Arabidopsis thaliana PER72 – Peroxidase 72

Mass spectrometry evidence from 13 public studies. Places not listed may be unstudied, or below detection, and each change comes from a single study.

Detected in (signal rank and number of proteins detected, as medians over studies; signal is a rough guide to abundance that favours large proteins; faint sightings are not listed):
* root | rank 860 of 5700 (6 studies, 640 to 2200)
* seedling | rank 2000 of 5000 (7 studies, 720 to 2500)

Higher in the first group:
* lincomycin vs untreated, in Col-0, in 6-day-old Arabidopsis thaliana Col-0 seedlings: 1.6x (n=3)
* lincomycin vs untreated, in gun1-102 mutant, in 6-day-old Arabidopsis thaliana gun1-102 mutant seedlings: 1.8x (n=3)